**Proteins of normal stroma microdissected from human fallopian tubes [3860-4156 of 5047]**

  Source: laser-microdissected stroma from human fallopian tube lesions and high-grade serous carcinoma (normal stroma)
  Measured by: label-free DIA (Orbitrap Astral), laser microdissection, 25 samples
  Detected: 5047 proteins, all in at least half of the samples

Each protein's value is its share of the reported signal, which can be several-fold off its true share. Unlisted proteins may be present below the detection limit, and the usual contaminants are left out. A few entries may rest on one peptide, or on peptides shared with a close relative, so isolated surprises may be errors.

ABCB6 (ATP-binding cassette sub-family B member 6) [Q9NP58]: 15 ppm; NR2C2 (Nuclear receptor subfamily 2 group C member 2) [P49116]: 15 ppm; HAX1 (HCLS1-associated protein X-1) [O00165]: 15 ppm; LYPLA2 (Acyl-protein thioesterase 2) [O95372]: 15 ppm; MX2 (Interferon-induced GTP-binding protein Mx2) [P20592]: 15 ppm; PGGT1B (Geranylgeranyl transferase type-1 subunit beta) [P53609]: 15 ppm; NPC1 (NPC intracellular cholesterol transporter 1) [O15118]: 15 ppm; NAT1 (Arylamine N-acetyltransferase 1) [P18440]: 15 ppm; SMG6 (Telomerase-binding protein EST1A) [Q86US8]: 15 ppm; LUC7L (Putative RNA-binding protein Luc7-like 1) [Q9NQ29]: 15 ppm; NISCH (Nischarin) [Q9Y2I1]: 15 ppm; TAF9B (Transcription initiation factor TFIID subunit 9B) [Q9HBM6]: 15 ppm; ZNF703 (Zinc finger protein 703) [Q9H7S9]: 15 ppm; RAVER1 (Ribonucleoprotein PTB-binding 1) [Q8IY67]: 15 ppm; NCOR1 (Nuclear receptor corepressor 1) [O75376]: 15 ppm; GCA (Grancalcin) [P28676]: 15 ppm; HACD2 (Very-long-chain (3R)-3-hydroxyacyl-CoA dehydratase 2) [Q6Y1H2]: 15 ppm; RASL12 (Ras-like protein family member 12) [Q9NYN1]: 15 ppm.
ERCC2 (General transcription and DNA repair factor IIH helicase subunit XPD) [P18074]: 15 ppm; BPIFA1 (BPI fold-containing family A member 1) [Q9NP55]: 15 ppm; AMY1B/AMY1C/AMY1A (Alpha-amylase 1B) [P0DTE7]: 15 ppm; EPHB4 (Ephrin type-B receptor 4) [P54760]: 15 ppm; IGF2R (Cation-independent mannose-6-phosphate receptor) [P11717]: 15 ppm; GOLGA2 (Golgin subfamily A member 2) [Q08379]: 15 ppm; OXR1 (Oxidation resistance protein 1) [Q8N573]: 15 ppm; ACAT2 (Acetyl-CoA acetyltransferase, cytosolic) [Q9BWD1]: 15 ppm; TFCP2 (Alpha-globin transcription factor CP2) [Q12800]: 15 ppm; CLUH (Clustered mitochondria protein homolog) [O75153]: 15 ppm; KDELR1 (ER lumen protein-retaining receptor 1) [P24390]: 15 ppm; FYN (Tyrosine-protein kinase Fyn) [P06241]: 15 ppm; DHX29 (ATP-dependent RNA helicase DHX29) [Q7Z478]: 15 ppm; IKBKB (Inhibitor of nuclear factor kappa-B kinase subunit beta) [O14920]: 15 ppm; HEATR1 (HEAT repeat-containing protein 1) [Q9H583]: 15 ppm; ANTXR2 (Anthrax toxin receptor 2) [P58335]: 15 ppm; ZFYVE26 (Zinc finger FYVE domain-containing protein 26) [Q68DK2]: 15 ppm; MAP3K6 (Mitogen-activated protein kinase kinase kinase 6) [O95382]: 15 ppm.
CPM (Carboxypeptidase M) [P14384]: 15 ppm; CORO1C (Coronin-1C) [Q9ULV4]: 15 ppm; CCDC8 (Coiled-coil domain-containing protein 8) [Q9H0W5]: 15 ppm; SMARCD3 (SWI/SNF-related matrix-associated actin-dependent regulator of chromatin subfamily D member 3) [Q6STE5]: 15 ppm; MON2 (Protein MON2 homolog) [Q7Z3U7]: 15 ppm; SORT1 (Sortilin) [Q99523]: 15 ppm; RPAP3 (RNA polymerase II-associated protein 3) [Q9H6T3]: 15 ppm; PPIL2 (RING-type E3 ubiquitin-protein ligase PPIL2) [Q13356]: 15 ppm; ATM (Serine-protein kinase ATM) [Q13315]: 14 ppm; SPATA18 (Mitochondria-eating protein) [Q8TC71]: 14 ppm; LDAH (Lipid droplet-associated hydrolase) [Q9H6V9]: 14 ppm; IFIT5 (Interferon-induced protein with tetratricopeptide repeats 5) [Q13325]: 14 ppm; CTNNA2 (Catenin alpha-2) [P26232]: 14 ppm; FUCA2 (Plasma alpha-L-fucosidase) [Q9BTY2]: 14 ppm; ABAT (4-aminobutyrate aminotransferase, mitochondrial) [P80404]: 14 ppm; IRF2BP2 (Interferon regulatory factor 2-binding protein 2) [Q7Z5L9]: 14 ppm; AKAP1 (A-kinase anchor protein 1, mitochondrial) [Q92667]: 14 ppm; CD109 (CD109 antigen) [Q6YHK3]: 14 ppm.
ST14 (Suppressor of tumorigenicity 14 protein) [Q9Y5Y6]: 14 ppm; SLURP2 (Secreted Ly-6/uPAR domain-containing protein 2) [P0DP57]: 14 ppm; IGHV4-61/IGHV4-39/IGHV4-59/… (Immunoglobulin heavy variable 4-61) [A0A0C4DH41]: 14 ppm; ITPR3 (Inositol 1,4,5-trisphosphate-gated calcium channel ITPR3) [Q14573]: 14 ppm; MAD2L1 (Mitotic spindle assembly checkpoint protein MAD2A) [Q13257]: 14 ppm; CBX5 (Chromobox protein homolog 5) [P45973]: 14 ppm; VPS37A (Vacuolar protein sorting-associated protein 37A) [Q8NEZ2]: 14 ppm; TPT1 (Translationally-controlled tumor protein) [P13693]: 14 ppm; DFFA (DNA fragmentation factor subunit alpha) [O00273]: 14 ppm; SERPINA10 (Protein Z-dependent protease inhibitor) [Q9UK55]: 14 ppm; MRPL49 (Large ribosomal subunit protein mL49) [Q13405]: 14 ppm; SHOC2 (Leucine-rich repeat protein SHOC-2) [Q9UQ13]: 14 ppm; ANO10 (Anoctamin-10) [Q9NW15]: 14 ppm; H1-2 (Histone H1.2) [P16403]: 14 ppm; MRPS22 (Small ribosomal subunit protein mS22) [P82650]: 14 ppm; WDR26 (WD repeat-containing protein 26) [Q9H7D7]: 14 ppm; THOC1 (THO complex subunit 1) [Q96FV9]: 14 ppm; DTNA (Dystrobrevin alpha) [Q9Y4J8]: 14 ppm.
SKIC8 (Superkiller complex protein 8) [Q9GZS3]: 14 ppm; KLC4 (Kinesin light chain 4) [Q9NSK0]: 14 ppm; BSCL2 (Seipin) [Q96G97]: 14 ppm; C11orf54 (Ester hydrolase C11orf54) [Q9H0W9]: 14 ppm; GDAP2 (Ganglioside-induced differentiation-associated protein 2) [Q9NXN4]: 14 ppm; INIP (SOSS complex subunit C) [Q9NRY2]: 14 ppm; HSD11B2 (11-beta-hydroxysteroid dehydrogenase type 2) [P80365]: 14 ppm; MRPS27 (Small ribosomal subunit protein mS27) [Q92552]: 14 ppm; ATP6AP2 (Renin receptor) [O75787]: 14 ppm; MCC (Colorectal mutant cancer protein) [P23508]: 14 ppm; GAL3ST4 (Galactose-3-O-sulfotransferase 4) [Q96RP7]: 14 ppm; SERPINB13 (Serpin B13) [Q9UIV8]: 14 ppm; MRPS2 (Small ribosomal subunit protein uS2m) [Q9Y399]: 14 ppm; ADNP (Activity-dependent neuroprotector homeobox protein) [Q9H2P0]: 14 ppm; FKBP10 (Peptidyl-prolyl cis-trans isomerase FKBP10) [Q96AY3]: 14 ppm; HDAC7 (Histone deacetylase 7) [Q8WUI4]: 14 ppm; PPWD1 (Peptidylprolyl isomerase domain and WD repeat-containing protein 1) [Q96BP3]: 14 ppm; NPR2 (Atrial natriuretic peptide receptor 2) [P20594]: 14 ppm.
NCEH1 (Neutral cholesterol ester hydrolase 1) [Q6PIU2]: 14 ppm; PPOX (Protoporphyrinogen oxidase) [P50336]: 14 ppm; ME3 (NADP-dependent malic enzyme, mitochondrial) [Q16798]: 14 ppm; MOB2 (MOB kinase activator 2) [Q70IA6]: 14 ppm; SDCBP (Syntenin-1) [O00560]: 14 ppm; CA3 (Carbonic anhydrase 3) [P07451]: 14 ppm; EXOSC5 (Exosome complex component RRP46) [Q9NQT4]: 14 ppm; PRPH (Peripherin) [P41219]: 14 ppm; GGPS1 (Geranylgeranyl pyrophosphate synthase) [O95749]: 14 ppm; THOC7 (THO complex subunit 7) [Q6I9Y2]: 14 ppm; GIMAP8 (GTPase IMAP family member 8) [Q8ND71]: 14 ppm; CYBA (Cytochrome b-245 light chain) [P13498]: 14 ppm; GUCY1A1 (Guanylate cyclase soluble subunit alpha-1) [Q02108]: 14 ppm; SMARCC1 (SWI/SNF complex subunit SMARCC1) [Q92922]: 14 ppm; IL18 (Interleukin-18) [Q14116]: 14 ppm; NAT14 (Probable N-acetyltransferase 14) [Q8WUY8]: 14 ppm; MTMR9 (Myotubularin-related protein 9) [Q96QG7]: 14 ppm; KIF1B (Kinesin-like protein KIF1B) [O60333]: 14 ppm.
EGFL7 (Epidermal growth factor-like protein 7) [Q9UHF1]: 14 ppm; UBAC1 (Ubiquitin-associated domain-containing protein 1) [Q9BSL1]: 14 ppm; ORMDL2/ORMDL3/ORMDL1 (ORM1-like protein 2) [Q53FV1]: 14 ppm; SMARCA4 (SWI/SNF-related matrix-associated actin-dependent regulator of chromatin subfamily A member 4) [P51532]: 14 ppm; BTN3A1 (Butyrophilin subfamily 3 member A1) [O00481]: 14 ppm; HS3ST6 (Heparan sulfate glucosamine 3-O-sulfotransferase 6) [Q96QI5]: 14 ppm; SYNPO (Synaptopodin) [Q8N3V7]: 14 ppm; EXOSC9 (Exosome complex component RRP45) [Q06265]: 14 ppm; ARB2A (Cotranscriptional regulator ARB2A) [Q8WUF8]: 14 ppm; OTUD7B (OTU domain-containing protein 7B) [Q6GQQ9]: 14 ppm; MFN1 (Mitofusin-1) [Q8IWA4]: 14 ppm; GNAI3 (Guanine nucleotide-binding protein G(i) subunit alpha-3) [P08754]: 14 ppm; SAP18 (Histone deacetylase complex subunit SAP18) [O00422]: 14 ppm; GTF2A2 (Transcription initiation factor IIA subunit 2) [P52657]: 14 ppm; CDC23 (Cell division cycle protein 23 homolog) [Q9UJX2]: 14 ppm; BBS2 (BBSome complex member BBS2) [Q9BXC9]: 14 ppm; STON1 (Stonin-1) [Q9Y6Q2]: 14 ppm; PAPOLA (Poly(A) polymerase alpha) [P51003]: 14 ppm.
S100A16 (Protein S100-A16) [Q96FQ6]: 14 ppm; PKD2 (Polycystin-2) [Q13563]: 14 ppm; NAGLU (Alpha-N-acetylglucosaminidase) [P54802]: 14 ppm; ARSA (Arylsulfatase A) [P15289]: 14 ppm; SDF2L1 (Stromal cell-derived factor 2-like protein 1) [Q9HCN8]: 14 ppm; RBCK1 (RanBP-type and C3HC4-type zinc finger-containing protein 1) [Q9BYM8]: 14 ppm; MZT2B (Mitotic-spindle organizing protein 2B) [Q6NZ67]: 14 ppm; TRNT1 (CCA tRNA nucleotidyltransferase 1, mitochondrial) [Q96Q11]: 14 ppm; CASP8 (Caspase-8) [Q14790]: 14 ppm; L2HGDH (L-2-hydroxyglutarate dehydrogenase, mitochondrial) [Q9H9P8]: 14 ppm; HLA-E (HLA class I histocompatibility antigen, alpha chain E) [P13747]: 14 ppm; CPSF3 (Cleavage and polyadenylation specificity factor subunit 3) [Q9UKF6]: 14 ppm; FAM120B (Constitutive coactivator of peroxisome proliferator-activated receptor gamma) [Q96EK7]: 14 ppm; RNF123 (E3 ubiquitin-protein ligase RNF123) [Q5XPI4]: 14 ppm; TFG (Protein TFG) [Q92734]: 14 ppm; OSBPL5 (Oxysterol-binding protein-related protein 5) [Q9H0X9]: 14 ppm; TRAPPC11 (Trafficking protein particle complex subunit 11) [Q7Z392]: 14 ppm; GLUL (Glutamine synthetase) [P15104]: 14 ppm.
RBBP5 (Retinoblastoma-binding protein 5) [Q15291]: 14 ppm; SLC30A7 (Zinc transporter 7) [Q8NEW0]: 14 ppm; PYROXD2 (Pyridine nucleotide-disulfide oxidoreductase domain-containing protein 2) [Q8N2H3]: 14 ppm; MLF2 (Myeloid leukemia factor 2) [Q15773]: 14 ppm; SLC27A4 (Long-chain fatty acid transport protein 4) [Q6P1M0]: 14 ppm; AGAP3 (Arf-GAP with GTPase, ANK repeat and PH domain-containing protein 3) [Q96P47]: 13 ppm; PHF1 (PHD finger protein 1) [O43189]: 13 ppm; GLS (Glutaminase kidney isoform, mitochondrial) [O94925]: 13 ppm; ELP2 (Elongator complex protein 2) [Q6IA86]: 13 ppm; RIPOR1 (Rho family-interacting cell polarization regulator 1) [Q6ZS17]: 13 ppm; PLXNA1 (Plexin-A1) [Q9UIW2]: 13 ppm; CYBC1 (Cytochrome b-245 chaperone 1) [Q9BQA9]: 13 ppm; CDK5 (Cyclin-dependent kinase 5) [Q00535]: 13 ppm; TBC1D13 (TBC1 domain family member 13) [Q9NVG8]: 13 ppm; DAAM2 (Disheveled-associated activator of morphogenesis 2) [Q86T65]: 13 ppm; CLN6 (Ceroid-lipofuscinosis neuronal protein 6) [Q9NWW5]: 13 ppm; EOGT (EGF domain-specific O-linked N-acetylglucosamine transferase) [Q5NDL2]: 13 ppm; FRG1 (Protein FRG1) [Q14331]: 13 ppm.
TMEM106B (Transmembrane protein 106B) [Q9NUM4]: 13 ppm; RABGEF1 (Rab5 GDP/GTP exchange factor) [Q9UJ41]: 13 ppm; TTC7B (Tetratricopeptide repeat protein 7B) [Q86TV6]: 13 ppm; CCNYL1 (Cyclin-Y-like protein 1) [Q8N7R7]: 13 ppm; ACSL4 (Long-chain-fatty-acid--CoA ligase 4) [O60488]: 13 ppm; POC1B (POC1 centriolar protein homolog B) [Q8TC44]: 13 ppm; UTP18 (U3 small nucleolar RNA-associated protein 18 homolog) [Q9Y5J1]: 13 ppm; GIGYF2 (GRB10-interacting GYF protein 2) [Q6Y7W6]: 13 ppm; NOL6 (Nucleolar protein 6) [Q9H6R4]: 13 ppm; POGLUT1 (Protein O-glucosyltransferase 1) [Q8NBL1]: 13 ppm; PUS7 (Pseudouridylate synthase 7 homolog) [Q96PZ0]: 13 ppm; INPP1 (Inositol polyphosphate 1-phosphatase) [P49441]: 13 ppm; SLF1 (SMC5-SMC6 complex localization factor protein 1) [Q9BQI6]: 13 ppm; PLCB4 (1-phosphatidylinositol 4,5-bisphosphate phosphodiesterase beta-4) [Q15147]: 13 ppm; FRZB (Secreted frizzled-related protein 3) [Q92765]: 13 ppm; CERT1 (Ceramide transfer protein) [Q9Y5P4]: 13 ppm; ELF1 (ETS-related transcription factor Elf-1) [P32519]: 13 ppm; ITGA2 (Integrin alpha-2) [P17301]: 13 ppm.
PMF1 (Polyamine-modulated factor 1) [Q6P1K2]: 13 ppm; PDHX (Pyruvate dehydrogenase protein X component, mitochondrial) [O00330]: 13 ppm; MYD88 (Myeloid differentiation primary response protein MyD88) [Q99836]: 13 ppm; STK38L (Serine/threonine-protein kinase 38-like) [Q9Y2H1]: 13 ppm; THUMPD3 (tRNA (guanine(6)-N(2))-methyltransferase THUMP3) [Q9BV44]: 13 ppm; GCHFR (GTP cyclohydrolase 1 feedback regulatory protein) [P30047]: 13 ppm; HLA-DMA (HLA class II histocompatibility antigen, DM alpha chain) [P28067]: 13 ppm; BAG5 (BAG family molecular chaperone regulator 5) [Q9UL15]: 13 ppm; ARHGAP45 (Rho GTPase-activating protein 45) [Q92619]: 13 ppm; RAB24 (Ras-related protein Rab-24) [Q969Q5]: 13 ppm; ANXA9 (Annexin A9) [O76027]: 13 ppm; TOGARAM2 (TOG array regulator of axonemal microtubules protein 2) [Q6ZUX3]: 13 ppm; CDC42EP5 (Cdc42 effector protein 5) [Q6NZY7]: 13 ppm; DDX10 (Probable ATP-dependent RNA helicase DDX10) [Q13206]: 13 ppm; JAGN1 (Protein jagunal homolog 1) [Q8N5M9]: 13 ppm; ADA2 (Adenosine deaminase 2) [Q9NZK5]: 13 ppm; SCRN3 (Secernin-3) [Q0VDG4]: 13 ppm; ITGB3 (Integrin beta-3) [P05106]: 13 ppm.
ANTXR1 (Anthrax toxin receptor 1) [Q9H6X2]: 13 ppm; ERBIN (Erbin) [Q96RT1]: 13 ppm; PTRHD1 (Putative peptidyl-tRNA hydrolase PTRHD1) [Q6GMV3]: 13 ppm; EMC7 (Endoplasmic reticulum membrane protein complex subunit 7) [Q9NPA0]: 13 ppm; CEP250 (Centrosome-associated protein CEP250) [Q9BV73]: 13 ppm; DAPK3 (Death-associated protein kinase 3) [O43293]: 13 ppm; YBX3 (Y-box-binding protein 3) [P16989]: 13 ppm; TBC1D1 (TBC1 domain family member 1) [Q86TI0]: 13 ppm; PTK2B (Protein-tyrosine kinase 2-beta) [Q14289]: 13 ppm; TMEM245 (Transmembrane protein 245) [Q9H330]: 13 ppm; TBCE (Tubulin-specific chaperone E) [Q15813]: 13 ppm; IGF1R (Insulin-like growth factor 1 receptor) [P08069]: 13 ppm; REEP6 (Receptor expression-enhancing protein 6) [Q96HR9]: 13 ppm; CFAP298 (Cilia- and flagella-associated protein 298) [P57076]: 13 ppm; DNAJB12 (DnaJ homolog subfamily B member 12) [Q9NXW2]: 13 ppm; SLC33A1 (Acetyl-coenzyme A transporter 1) [O00400]: 13 ppm; POLG2 (DNA polymerase subunit gamma-2) [Q9UHN1]: 13 ppm; POLR3C (DNA-directed RNA polymerase III subunit RPC3) [Q9BUI4]: 13 ppm.
DPY30 (Protein dpy-30 homolog) [Q9C005]: 13 ppm; DHRS11 (Dehydrogenase/reductase SDR family member 11) [Q6UWP2]: 13 ppm; FNDC3A (Fibronectin type-III domain-containing protein 3A) [Q9Y2H6]: 13 ppm; CBL (E3 ubiquitin-protein ligase CBL) [P22681]: 13 ppm; P4HA2 (Prolyl 4-hydroxylase subunit alpha-2) [O15460]: 13 ppm; MAP3K5 (Mitogen-activated protein kinase kinase kinase 5) [Q99683]: 13 ppm; LYRM4 (LYR motif-containing protein 4) [Q9HD34]: 13 ppm; PIK3CD (Phosphatidylinositol 4,5-bisphosphate 3-kinase catalytic subunit delta isoform) [O00329]: 13 ppm; CCDC43 (Coiled-coil domain-containing protein 43) [Q96MW1]: 13 ppm; LRRC46 (Leucine-rich repeat-containing protein 46) [Q96FV0]: 13 ppm; PHKB (Phosphorylase b kinase regulatory subunit beta) [Q93100]: 13 ppm; CNOT9 (CCR4-NOT transcription complex subunit 9) [Q92600]: 13 ppm; PARP9 (Protein mono-ADP-ribosyltransferase PARP9) [Q8IXQ6]: 13 ppm; STAM (Signal transducing adapter molecule 1) [Q92783]: 13 ppm; TERF2 (Telomeric repeat-binding factor 2) [Q15554]: 13 ppm; RBM42 (RNA-binding protein 42) [Q9BTD8]: 13 ppm; ABCD1 (ATP-binding cassette sub-family D member 1) [P33897]: 13 ppm; SMAD4 (Mothers against decapentaplegic homolog 4) [Q13485]: 13 ppm.
PHYKPL (5-phosphohydroxy-L-lysine phospho-lyase) [Q8IUZ5]: 13 ppm; BMS1 (Ribosome biogenesis protein BMS1 homolog) [Q14692]: 13 ppm; COX6B1 (Cytochrome c oxidase subunit 6B1) [P14854]: 13 ppm; INTS13 (Integrator complex subunit 13) [Q9NVM9]: 13 ppm; GLE1 (mRNA export factor GLE1) [Q53GS7]: 13 ppm; PDE8A (High affinity cAMP-specific and IBMX-insensitive 3',5'-cyclic phosphodiesterase 8A) [O60658]: 13 ppm; SIRT3 (NAD-dependent protein deacetylase sirtuin-3, mitochondrial) [Q9NTG7]: 13 ppm; CADPS2 (Calcium-dependent secretion activator 2) [Q86UW7]: 13 ppm; CIAO3 (Cytosolic iron-sulfur assembly component 3) [Q9H6Q4]: 13 ppm; DENND1A (DENN domain-containing protein 1A) [Q8TEH3]: 13 ppm; WDR6 (tRNA (34-2'-O)-methyltransferase regulator WDR6) [Q9NNW5]: 13 ppm; MRPS17 (Small ribosomal subunit protein uS17m) [Q9Y2R5]: 13 ppm; TFPI (Tissue factor pathway inhibitor) [P10646]: 13 ppm; NDUFA2 (NADH dehydrogenase [ubiquinone] 1 alpha subcomplex subunit 2) [O43678]: 13 ppm; ALOX5 (Polyunsaturated fatty acid 5-lipoxygenase) [P09917]: 13 ppm; DOCK9 (Dedicator of cytokinesis protein 9) [Q9BZ29]: 13 ppm; PTDSS1 (Phosphatidylserine synthase 1) [P48651]: 13 ppm; ATRX (Transcriptional regulator ATRX) [P46100]: 13 ppm.
EP400 (E1A-binding protein p400) [Q96L91]: 13 ppm; DMKN (Dermokine) [Q6E0U4]: 13 ppm; FCHO2 (F-BAR domain only protein 2) [Q0JRZ9]: 13 ppm; SLC4A10 (Sodium-driven chloride bicarbonate exchanger) [Q6U841]: 13 ppm; ECI2 (Enoyl-CoA delta isomerase 2) [O75521]: 13 ppm; COG7 (Conserved oligomeric Golgi complex subunit 7) [P83436]: 12 ppm; TRIM33 (E3 ubiquitin-protein ligase TRIM33) [Q9UPN9]: 12 ppm; AP1S1 (AP-1 complex subunit sigma-1A) [P61966]: 12 ppm; DOCK5 (Dedicator of cytokinesis protein 5) [Q9H7D0]: 12 ppm; ADA (Adenosine deaminase) [P00813]: 12 ppm; GBP4 (Guanylate-binding protein 4) [Q96PP9]: 12 ppm; HYDIN (Hydrocephalus-inducing protein homolog) [Q4G0P3]: 12 ppm; CXXC1 (CXXC-type zinc finger protein 1) [Q9P0U4]: 12 ppm; DVL3 (Segment polarity protein dishevelled homolog DVL-3) [Q92997]: 12 ppm; ARHGAP35 (Rho GTPase-activating protein 35) [Q9NRY4]: 12 ppm; NEDD1 (Protein NEDD1) [Q8NHV4]: 12 ppm; RCOR1 (REST corepressor 1) [Q9UKL0]: 12 ppm; CD151 (CD151 antigen) [P48509]: 12 ppm.
CARS2 (Probable cysteine--tRNA ligase, mitochondrial) [Q9HA77]: 12 ppm; C17orf75 (Protein Njmu-R1) [Q9HAS0]: 12 ppm; SETD1A (Histone-lysine N-methyltransferase SETD1A) [O15047]: 12 ppm; B3GAT3 (Galactosylgalactosylxylosylprotein 3-beta-glucuronosyltransferase 3) [O94766]: 12 ppm; SH2B1 (SH2B adapter protein 1) [Q9NRF2]: 12 ppm; TASOR (Protein TASOR) [Q9UK61]: 12 ppm; PIP4K2B (Phosphatidylinositol 5-phosphate 4-kinase type-2 beta) [P78356]: 12 ppm; ZCCHC12 (Zinc finger CCHC domain-containing protein 12) [Q6PEW1]: 12 ppm; PSMC6 (26S proteasome regulatory subunit 10B) [P62333]: 12 ppm; SRGAP2 (SLIT-ROBO Rho GTPase-activating protein 2) [O75044]: 12 ppm; GCLM (Glutamate--cysteine ligase regulatory subunit) [P48507]: 12 ppm; GUCY1A2 (Guanylate cyclase soluble subunit alpha-2) [P33402]: 12 ppm; RASIP1 (Ras-interacting protein 1) [Q5U651]: 12 ppm; SDSL (Serine dehydratase-like) [Q96GA7]: 12 ppm; NDUFAF7 (Protein arginine methyltransferase NDUFAF7, mitochondrial) [Q7L592]: 12 ppm; ANKS3 (Ankyrin repeat and SAM domain-containing protein 3) [Q6ZW76]: 12 ppm; RETN (Resistin) [Q9HD89]: 12 ppm; RPS19BP1 (Active regulator of SIRT1) [Q86WX3]: 12 ppm.
DEF6 (Differentially expressed in FDCP 6 homolog) [Q9H4E7]: 12 ppm; CARMIL1 (F-actin-uncapping protein LRRC16A) [Q5VZK9]: 12 ppm; SNX21 (Sorting nexin-21) [Q969T3]: 12 ppm; APBB1IP (Amyloid beta A4 precursor protein-binding family B member 1-interacting protein) [Q7Z5R6]: 12 ppm; PEX11B (Peroxisomal membrane protein 11B) [O96011]: 12 ppm; COMMD7 (COMM domain-containing protein 7) [Q86VX2]: 12 ppm; PRCC (Proline-rich protein PRCC) [Q92733]: 12 ppm; MRPL53 (Large ribosomal subunit protein mL53) [Q96EL3]: 12 ppm; GRWD1 (Glutamate-rich WD repeat-containing protein 1) [Q9BQ67]: 12 ppm.